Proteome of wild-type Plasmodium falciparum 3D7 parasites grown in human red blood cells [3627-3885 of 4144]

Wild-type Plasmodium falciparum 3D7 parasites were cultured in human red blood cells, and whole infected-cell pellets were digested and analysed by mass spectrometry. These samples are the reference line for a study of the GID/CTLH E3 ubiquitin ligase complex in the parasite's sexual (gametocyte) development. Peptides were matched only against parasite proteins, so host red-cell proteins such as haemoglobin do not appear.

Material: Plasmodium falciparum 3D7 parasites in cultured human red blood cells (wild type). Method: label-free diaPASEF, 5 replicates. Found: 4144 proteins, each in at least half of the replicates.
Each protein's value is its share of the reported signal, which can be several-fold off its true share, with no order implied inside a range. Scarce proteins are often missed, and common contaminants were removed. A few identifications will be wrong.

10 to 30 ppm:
• AKLP2 – Inactive adenylate kinase [C0H582]
• DXR – 1-deoxy-D-xylulose 5-phosphate reductoisomerase, apicoplastic [Q8IKG4]
• FP2B – Falcipain-2b [Q8I6U5]
• FVRT1 – Divalent metal transporter 1 [Q8I3M7]
• HO – Divergent heme oxygenase-like protein [Q8IJS6]
• IspF – 2-C-methyl-D-erythritol 2,4-cyclodiphosphate synthase, apicoplast [P62368]
• PF14_0093 – Uncharacterized protein PF3D7_1409500 [Q8IM00]
• PF3D7_0103000 – Vacuolar protein sorting-associated protein VTA1, putative [B9ZSH9]
• PF3D7_0104700 – Major facilitator superfamily-related transporter, putative [Q8I292]
• PF3D7_0108400.1 – Mitochondrial carrier protein, putative [B9ZSI7]
• PF3D7_0109850 – Dolichol kinase [B9ZSI8]
• PF3D7_0111600 – Uncharacterized protein [Q8I230]
• PF3D7_0115400 – Stevor [Q8I2C6]
• PF3D7_0200100 – Erythrocyte membrane protein 1, PfEMP1 [O96108]
• PF3D7_0206900.1 – Merozoite surface protein 5 [C6S3B2]
• PF3D7_0207000 – Merozoite surface protein 4 [Q7KWJ2]
• PF3D7_0207900 – Serine repeat antigen 2 [O96166]
• PF3D7_0208000 – Serine repeat antigen 1 [O96167]
• PF3D7_0209500 – Uncharacterized protein [O96179]
• PF3D7_0213300 – Uncharacterized protein [C6S3B6]
• PF3D7_0215200 – Uncharacterized protein [O96231]
• PF3D7_0216800 – TMEM121 domain-containing protein, putative [O96246]
• PF3D7_0219800 – PRESAN domain-containing protein [O96273]
• PF3D7_0302600 – ABC transporter B family member 4, putative [O77308]
• PF3D7_0305400 – Uncharacterized protein [Q9NLB5]
• PF3D7_0307800 – PDZ domain-containing protein [O77318]
• PF3D7_0309700 – SECIS-binding protein 2, putative [O77331]
• PF3D7_0310000 – 50S ribosomal protein L9, apicoplast, putative [Q9NLA7]
• PF3D7_0317400 – DNA replication complex GINS protein, putative [O77383]
• PF3D7_0317500 – Kinesin-5 [O77382]
• PF3D7_0318800 – Triosephosphate isomerase [O77370]
• PF3D7_0319100 – E3 ubiquitin-protein ligase RBX1, putative [O77367]
• PF3D7_0321800 – WD repeat-containing protein, putative [O97292]
• PF3D7_0322600 – G domain-containing protein [O97322]
• PF3D7_0401600.1 – Rifin [A0A143ZXC7]
• PF3D7_0403600 – Uncharacterized protein [C0H488]
• PF3D7_0408400 – Uncharacterized protein [C0H499]
• PF3D7_0415100 – DUF2431 domain-containing protein [Q8I1T7]
• PF3D7_0415800 – RING zinc finger protein, putative [Q8I1S9]
• PF3D7_0419000 – Uncharacterized protein [Q8I1P7]
• PF3D7_0419200 – Protein transport protein GOT1, putative [Q8I1P5]
• PF3D7_0420500 – Tyrosine-protein phosphatase domain-containing protein [C0H4B7]
• PF3D7_0422900 – Methyltransferase, putative [Q8IFN7]
• PF3D7_0502700 – Uncharacterized protein [C0H4C2]
• PF3D7_0507400 – Subtilisin propeptide-like protein [C0H4D0]
• PF3D7_0507900 – Uncharacterized protein [C0H4D1]
• PF3D7_0508400 – DUF667 domain-containing protein [Q8I419]
• PF3D7_0509900 – Nse4_C domain-containing protein [Q8I405]
• PF3D7_0511100 – Uncharacterized protein [Q8I3Z4]
• PF3D7_0514300 – Aspartate--tRNA ligase, putative [Q8I3W4]
• PF3D7_0514800 – Kinase [Q8I3W0]
• PF3D7_0515200 – Uncharacterized protein [Q8I3V6]
• PF3D7_0516100 – Cation-transporting ATPase [Q8I3U7]
• PF3D7_0525500 – WD repeat-containing protein, putative [A0A5K1K8K0]
• PF3D7_0526400 – Uncharacterized protein [Q8I3K1]
• PF3D7_0528400 – Palmitoyltransferase [Q8I3I3]
• PF3D7_0601500 – PRESAN domain-containing protein [C6KSL7]
• PF3D7_0603800 – Centrosomal protein CEP76, putative [C6KSN6]
• PF3D7_0605300 – Aurora kinase [C6KSQ1]
• PF3D7_0607500 – 4-hydroxybenzoate polyprenyltransferase, putative [C6KSS3]
• PF3D7_0610000 – Mitochondrial ribosomal protein L19, putative [C6KSU7]
• PF3D7_0613600 – Uncharacterized protein [C6KSX8]
• PF3D7_0615200 – Uncharacterized protein [C6KSZ3]
• PF3D7_0616100 – Uncharacterized protein [C6KT02]
• PF3D7_0618900.1 – Phosphatidylinositol N-acetylglucosaminyltransferase subunit GPI1 [C6KT29]
• PF3D7_0622100 – Uncharacterized protein [C6KT58]
• PF3D7_0623800 – Tyrosine kinase-like protein, putative [C6KT74]
• PF3D7_0625000.1 – Sphingomyelin synthase 1, putative [A0A143ZVB5]
• PF3D7_0627300 – E3 ubiquitin-protein ligase RNF5, putative [C6KTA9]
• PF3D7_0628900 – RAP protein, putative [C6KTC4]
• PF3D7_0703300 – Uncharacterized protein [Q8IC37]
• PF3D7_0713600 – Mitochondrial ribosomal protein S5, putative [A0A146M1R1]
• PF3D7_0715200 – Uncharacterized protein [Q8IBU8]
• PF3D7_0718700 – Uncharacterized protein [Q8IBR4]
• PF3D7_0723700 – Metallo-hydrolase/oxidoreductase, putative [Q8IBL6]
• PF3D7_0727300 – DNA (Cytosine-5)-methyltransferase [Q8IBI4]
• PF3D7_0728200 – Actin-like protein, putative [Q8IBH5]
• PF3D7_0728600 – RING zinc finger protein, putative [Q8IBH2]
• PF3D7_0729700 – Uncharacterized protein [Q8IBG3]
• PF3D7_0806400 – N-acetylglucosaminyldiphosphodolichol N-acetylglucosaminyltransferase [Q8IAQ4]
• PF3D7_0806700 – Uncharacterized protein [A0A143ZVL6]
• PF3D7_0809600 – Separase [C0H4T3]
• PF3D7_0812000 – Uncharacterized protein [Q8IAV5]
• PF3D7_0815000 – Selenoprotein [C0Z3M4]
• PF3D7_0816800 – Meiotic recombination protein DMC1, putative [Q8IB05]
• PF3D7_0818100 – Zinc finger protein, putative [Q8IB16]
• PF3D7_0820400 – RAP domain-containing protein [Q8IB39]
• PF3D7_0822000 – Ribosomal protein L4, mitochondrial, putative [Q8IB54]
• PF3D7_0822700 – Thrombospondin-related protein 1, putative [C0H4X0]
• PF3D7_0824300 – GTP-binding protein Obg2, putative [Q8IB77]
• PF3D7_0825800 – PH domain-containing protein [C0H4X9]
• PF3D7_0826600 – SNARE protein, putative [Q8IB99]
• PF3D7_0831500 – PRESAN domain-containing protein [A0A143ZW02]
• PF3D7_0903000 – Transmembrane protein [Q8I3B8]
• PF3D7_0906890 – Uncharacterized protein [A0A146M145]
• PF3D7_0912600 – Uncharacterized protein [Q8I326]
• PF3D7_0915300 – Heptatricopeptide repeat-containing protein, putative [Q8I2Z9]
• PF3D7_0918100 – Cytochrome b5-like heme/steroid binding protein, putative [C0H542]
• PF3D7_0921700 – Uncharacterized protein [Q8I2T6]
• PF3D7_0922000 – Dynein intermediate chain, putative [Q8I2T3]
• PF3D7_0923500 – Cyclin-dependent kinases regulatory subunit [Q8I2S1]
• PF3D7_0925200 – Ribosomal RNA-processing protein 8 [Q8I2Q6]
• PF3D7_0926800 – Coiled-coil domain-containing protein 52 [Q8I2P1]
• PF3D7_0927500 – Dynein light chain, putative [C0H568]
• PF3D7_0928700 – Uncharacterized protein [Q8I2M2]
• PF3D7_0929500 – Calponin-homology (CH) domain-containing protein [C0H572]
• PF3D7_0931200 – Selenoprotein [C0Z3M5]
• PF3D7_0934000 – Histidine--tRNA ligase [Q8I2H8]
• PF3D7_0936100 – Early transcribed membrane protein [Q8I2F9]
• PF3D7_0937700 – Rifin [Q8I082]
• PF3D7_1003000 – Uncharacterized protein [Q8IK06]
• PF3D7_1003900 – Dynein_attach_N domain-containing protein [Q8IJZ8]
• PF3D7_1007100 – Roadblock/LC7 domain-containing protein, putative [C6S3C4]
• PF3D7_1008600 – Zinc finger (CCCH type) protein, putative [Q8IJV8]
• PF3D7_1012000 – RING zinc finger protein, putative [Q8IJS5]
• PF3D7_1014300 – SPRY domain-containing protein, putative [Q8IJQ2]
• PF3D7_1014800 – EF-hand domain-containing protein [Q8IJP7]
• PF3D7_1016100 – Uncharacterized protein [Q8IJN5]
• PF3D7_1019300 – Zinc finger protein, putative [A0A144A1F0]
• PF3D7_1022000 – RNA-binding protein, putative [Q8IJI3]
• PF3D7_1024700 – Uncharacterized protein [Q8IJF7]
• PF3D7_1028200 – RING zinc finger protein, putative [Q8IJC2]
• PF3D7_1032400 – Phosphatidylinositol N-acetylglucosaminyltransferase subunit A, putative [Q8IJ83]
• PF3D7_1033000 – Heptatricopeptide repeat-containing protein HPR1, putative [Q8IJ78]
• PF3D7_1102400 – Phosphopantothenate--cysteine ligase, putative [Q8IIX6]
• PF3D7_1106400 – Uncharacterized protein [Q8IIT9]
• PF3D7_1107900 – Mechanosensitive ion channel protein, putative [Q8IIS3]
• PF3D7_1110600 – Mitochondrial ribosomal protein L11, putative [Q8IIQ5]
• PF3D7_1112600 – ATPase, putative [Q8IIN7]
• PF3D7_1114500 – Uncharacterized protein [Q8IIL7]
• PF3D7_1114800 – Glycerol-3-phosphate dehydrogenase [Q8IIL4]
• PF3D7_1115200 – Histone-lysine N-methyltransferase SET7 [Q8IIL1]
• PF3D7_1117000 – Major facilitator superfamily domain-containing protein [Q8IIJ7]
• PF3D7_1118700 – Myosin light chain B [Q8III1]
• PF3D7_1119700 – Nuclear transcription factor Y subunit [Q8IIH0]
• PF3D7_1121400 – WD repeat-containing protein, putative [Q8IIF2]
• PF3D7_1123200 – Leucine-rich repeat protein [Q8IID1]
• PF3D7_1123700 – Mitochondrial ribosomal protein L37, putative [Q8IIC6]
• PF3D7_1125700 – Kelch domain-containing protein, putative [Q8IIA7]
• PF3D7_1131300 – Uncharacterized protein [Q8II51]
• PF3D7_1132100 – RNA-binding protein, putative [Q8II44]
• PF3D7_1132400 – Uncharacterized protein [Q8II41]
• PF3D7_1132700 – 50S ribosomal protein L2, putative [Q8II37]
• PF3D7_1133300 – LEM3/CDC50 family protein, putative [Q8II31]
• PF3D7_1134400 – Uncharacterized protein [Q8II20]
• PF3D7_1134900 – Uncharacterized protein [Q8II15]
• PF3D7_1135500 – RRM domain-containing protein [A0A143ZYI9]
• PF3D7_1136000 – Uncharacterized protein [Q8II04]
• PF3D7_1137500 – Apicoplast ribosomal protein S14p/S29e, putative [Q8IHZ0]
• PF3D7_1139500.1 – AAA family ATPase, putative [Q8IHX1]
• PF3D7_1140900 – Uncharacterized protein [Q8IHV6]
• PF3D7_1145300 – Cysteine-rich PDZ-binding protein [C6S3G5]
• PF3D7_1145600 – TMEM65 domain-containing protein, putative [A0A143ZYV4]
• PF3D7_1146600 – Oocyst rupture protein 1, putative [Q8IHQ2]
• PF3D7_1200900 – PRESAN domain-containing protein [Q8I636]
• PF3D7_1202400 – Peptidyl-prolyl cis-trans isomerase [Q8I621]
• PF3D7_1208000 – Apicoplast ribosomal protein L29, putative [Q8I5W7]
• PF3D7_1208800 – Zinc finger protein, putative [Q8I5W0]
• PF3D7_1210900 – GPI mannosyltransferase 1 [Q8I5U1]
• PF3D7_1214900 – Uncharacterized protein [Q8I5Q7]
• PF3D7_1216000 – Serine--tRNA ligase, cytoplasmic [Q8I5P7]
• PF3D7_1217700 – Uncharacterized protein [Q8I5N1]
• PF3D7_1219700 – Raf kinase inhibitor [Q7KQK1]
• PF3D7_1220500 – 18S rRNA aminocarboxypropyltransferase [Q8I5K8]
• PF3D7_1221700 – FbpA domain protein, putative [Q8I5J6]
• PF3D7_1221800 – Uncharacterized protein [Q8I5J5]
• PF3D7_1223900 – 50S ribosomal protein L24, putative [Q8I5H8]
• PF3D7_1224700 – Uncharacterized protein [Q8I5H0]
• PF3D7_1227000 – Uncharacterized protein [Q8I5E8]
• PF3D7_1227400 – Poly(A) RNA polymerase mitochondrial-like central palm domain-containing protein [Q8I5E4]
• PF3D7_1229000 – Uncharacterized protein [Q8I5C8]
• PF3D7_1229900.1 – Dynein regulatory complex subunit 7 MORN domain-containing protein [A0A144A1R4]
• PF3D7_1230600 – Sun-family protein, putative [Q8I5B4]
• PF3D7_1232900 – Nucleotidyltransferase, putative [A0A144A2R0]
• PF3D7_1233700 – Homocysteine S-methyltransferase, putative [Q8I585]
• PF3D7_1235400 – TetQ family GTPase, putative [Q8I568]
• PF3D7_1238200 – ADF-H domain-containing protein [Q8I541]
• PF3D7_1239100 – Mitochondrial ribosomal protein L23, putative [Q8I532]
• PF3D7_1239200 – AP2 domain transcription factor, putative [Q8I531]
• PF3D7_1242300 – DUF7641 domain-containing protein [Q8I506]
• PF3D7_1242500 – Uncharacterized protein [Q8I504]
• PF3D7_1244000 – Glucose inhibited division protein a homologue, putative [Q8I4Z0]
• PF3D7_1244400 – RNA-binding protein, putative [Q8I4Y7]
• PF3D7_1246500 – tRNA(Phe) (4-demethylwyosine(37)-C(7)) aminocarboxypropyltransferase [Q8I4W7]
• PF3D7_1247000.1 – F-box only protein 9 homolog, putative [A0A144A1E5]
• PF3D7_1248100 – Methyltransferase-like protein [Q8I4V3]
• PF3D7_1250000 – rRNA-processing protein FCF2, putative [Q8I4T4]
• PF3D7_1251700 – Tryptophan--tRNA ligase [A0A144A140]
• PF3D7_1252900 – Plasmodium RESA N-terminal domain-containing protein [Q8I4Q7]
• PF3D7_1253000 – Gametocyte erythrocyte cytosolic protein [Q8I4Q6]
• PF3D7_1301400 – Uncharacterized protein [Q8IEJ2]
• PF3D7_1302600 – Deoxyhypusine hydroxylase [Q8I701]
• PF3D7_1309400 – HORMA domain protein, putative [Q8IEM0]
• PF3D7_1309600 – Ribosomal RNA methyltransferase, putative [Q8IEL9]
• PF3D7_1310100 – Uncharacterized protein [Q8IEL4]
• PF3D7_1313500 – Uncharacterized protein [Q8IEH8]
• PF3D7_1318700 – Uncharacterized protein [Q8IEC9]
• PF3D7_1319500 – Uncharacterized protein [Q8IEC1]
• PF3D7_1320100 – ATP-dependent Clp protease adapter protein ClpS [Q8IEB2]
• PF3D7_1322600 – Uncharacterized protein [A0A5K1K973]
• PF3D7_1330500 – CTLH domain-containing protein, putative [Q8IE21]
• PF3D7_1331500 – CCAAT-box DNA binding protein subunit B [A0A5K1K8J9]
• PF3D7_1334300 – MSP7-like protein [Q8IDY5]
• PF3D7_1334600 – MSP7-like protein [C0H5F3]
• PF3D7_1335000 – MSP7-like protein [Q8IDX9]
• PF3D7_1335500 – DNA replication complex GINS protein, putative [C0H5F5]
• PF3D7_1340100 – Exosome complex component RRP42, putative [A0A5K1K8M9]
• PF3D7_1340500 – DIX domain-containing protein [A0A5K1K8Z6]
• PF3D7_1341500 – Inner membrane complex suture component, putative [A0A5K1K8W3]
• PF3D7_1343100 – Uncharacterized protein [Q8IDQ8]
• PF3D7_1347800 – Leucine-rich repeat protein [A0A5K1K981]
• PF3D7_1356700 – DnaJ protein, putative [Q8IDD5]
• PF3D7_1362400 – Calpain [A0A5K1K8Q4]
• PF3D7_1368300 – Uncharacterized protein [C0H5L3]
• PF3D7_1400200 – Rifin [Q8IM85]
• PF3D7_1401900 – Leucine-rich repeat protein [Q8IM70]
• PF3D7_1402500 – Ribosomal protein S27a, putative [Q8IM64]
• PF3D7_1410800 – Ankyrin-repeat protein, putative [Q8ILY7]
• PF3D7_1411600 – GTP-binding protein Obg1 [A0A144A1B2]
• PF3D7_1411700 – Methyltransferase, putative [Q8ILX8]
• PF3D7_1413300 – Uncharacterized protein [C6S3H5]
• PF3D7_1415100 – Uncharacterized protein [Q8ILU5]
• PF3D7_1415600 – Uncharacterized protein [Q8ILU0]
• PF3D7_1415900 – Zinc finger protein, putative [Q8ILT7]
• PF3D7_1418300 – Calmodulin, putative [Q8ILR3]
• PF3D7_1418900 – ATP-dependent RNA helicase DBP4, putative [C6S3H8]
• PF3D7_1421600 – Uncharacterized protein [Q8ILN4]
• PF3D7_1421800 – Uncharacterized protein [Q8ILN3]
• PF3D7_1422100 – Mitochondrial ribosomal protein L21, putative [Q8ILN1]
• PF3D7_1423400 – Uncharacterized protein [Q8ILL8]
• PF3D7_1425500 – RIIa domain-containing protein [Q8ILK8]
• PF3D7_1426400 – MORN repeat-containing protein 5 [C6S3I2]
• PF3D7_1427000 – Trigger factor C-terminal domain-containing protein [Q8ILJ4]
• PF3D7_1429000 – Protein archease, putative [Q8ILH4]
• PF3D7_1429100 – Apicoplast ribosomal protein L15, putative [Q8ILH3]
• PF3D7_1431900 – Inner membrane complex suture component, putative [Q8ILE6]
• PF3D7_1433200 – Uncharacterized protein [Q8ILD1]
• PF3D7_1439200 – Uncharacterized protein [Q8IL77]
• PF3D7_1440000 – Uncharacterized protein [Q8IL70]
• PF3D7_1443200 – Heptatricopeptide repeat-containing protein, putative [Q8IL39]
• PF3D7_1445800 – SSD domain-containing protein [Q8IL15]
• PF3D7_1450800 – Uncharacterized protein [Q8IKW8]
• PF3D7_1453300 – Yos1-like protein, putative [C6S3J4]
• PF3D7_1457600 – Uncharacterized protein [Q8IKQ4]
• PF3D7_1457800 – Uncharacterized protein [Q8IKQ2]
• PF3D7_1460900.2 – Apicoplast ribosomal protein S10, putative [A0A144A524]
• PF3D7_1463800 – Mitochondrial ribosomal protein S6-2, putative [Q8IKJ9]
• PF3D7_1467000 – Magnesium transporter, putative [A0A144A2U1]
• PF3D7_1471900 – Calpain catalytic domain-containing protein [A0A144A5C9]
• PF3D7_1473300 – CKK domain-containing protein, putative [Q8IKA5]
• PF3D7_1473900 – NUFIP1 domain-containing protein [Q8IK99]
• PF3D7_1475900 – KELT protein [A0A5K1K8Y2]
• PF3D7_1478800 – Fam-b protein [Q8IK47]
• PF3D7_1479500 – Stevor [Q8IK43]
• PF3D7_MIT02100 – Cytochrome c oxidase subunit 1 [A0A5K1K9G8]
• PFA0635c – Uncharacterized protein PFA0635c [Q9U0M8]
• rpoB – DNA-directed RNA polymerase subunit beta [P21421]
• SUB3 – Subtilisin-like protease 3 [Q8I430]
• SufS – Cysteine desulfurase SufS [Q8IBT4]